# Pon3, Serum paraoxonase/lactonase 3 in Rattus norvegicus [Q68FP2]

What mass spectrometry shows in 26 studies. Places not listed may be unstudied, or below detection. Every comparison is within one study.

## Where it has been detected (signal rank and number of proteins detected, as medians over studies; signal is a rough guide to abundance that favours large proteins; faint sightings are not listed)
- submandibular gland | no. 360 of 4700 (1 study)
- primary hepatocytes | no. 300 of 2200 (1 study)
- lung | no. 470 of 5100 (3 studies, 400 to 540)
- liver | no. 380 of 3000 (14 studies, middle half 280 to 460)
- liver microtissues | no. 330 of 880 (1 study)
- skeletal muscle | no. 1700 of 3400 (1 study)
- ovary | no. 1500 of 2300 (1 study)
- kidney | no. 3100 of 7300 (3 studies, 2700 to 4100)
- glomerulus | no. 3400 of 6200 (1 study)
- neurointermediate lobe of pituitary | no. 3700 of 7400 (2 studies, 3300 to 4200)
- testis | no. 3500 of 5600 (1 study)
- kidney tubules | no. 4100 of 5900 (1 study)

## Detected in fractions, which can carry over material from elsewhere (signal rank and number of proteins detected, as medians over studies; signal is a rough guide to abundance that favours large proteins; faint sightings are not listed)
- liver, microsomes | no. 220 of 5400 (1 study)

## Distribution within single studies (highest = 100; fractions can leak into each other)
- liver 100, lung 36, testis 3, kidney 1
- lung 100, skeletal muscle 18, kidney 7, testis 6

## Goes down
- pork protein diet vs casein diet, in liver of male Sprague-Dawley rats: 2x (n=10)
- ZSF1 obese HFpEF vs WKY control, in liver of rats: 2.3x (n=5)

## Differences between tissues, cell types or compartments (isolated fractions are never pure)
- brain vs liver, in Rattus norvegicus: quantified only in liver (n=3)
- kidney vs lung, in Rattus norvegicus: 23x lower (n=8, technical repeats)
- kidney vs liver, in Rattus norvegicus: quantified only in liver (n=3)
- liver vs brain, in Rattus norvegicus: quantified only in liver (n=8, technical repeats)
- lung vs kidney, in Rattus norvegicus: 13x higher (n=4)
- leg muscle vs kidney, in Rattus norvegicus: 2.7x higher (n=4)
- testis vs liver, both fresh frozen, in Rattus norvegicus: 45x lower (n=4)